**CELE_F08G2.5 (WW domain-containing protein) in Caenorhabditis elegans**

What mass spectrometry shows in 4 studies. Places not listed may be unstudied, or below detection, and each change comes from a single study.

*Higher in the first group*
• single whole adult Caenorhabditis elegans worms | adult day 10 vs adult day 5 | 1.7-fold (n=10)
• whole L1 larvae of Caenorhabditis elegans (wild type N2) | UV-B (60 mJ/cm2, 6 h) vs mock treatment | 21-fold (n=5)
• whole L1 larvae of Caenorhabditis elegans lin-52(n771) mutants | UV-B (60 mJ/cm2, 6 h) vs mock treatment | 23-fold (n=5)
• insoluble protein aggregates from Caenorhabditis elegans | day 6 vs day 0, wild type | quantified only in wt D6 (n=3)
• whole adult C. elegans worms | day 15 vs day 1 of adulthood, wild type | 3.7-fold (n=4)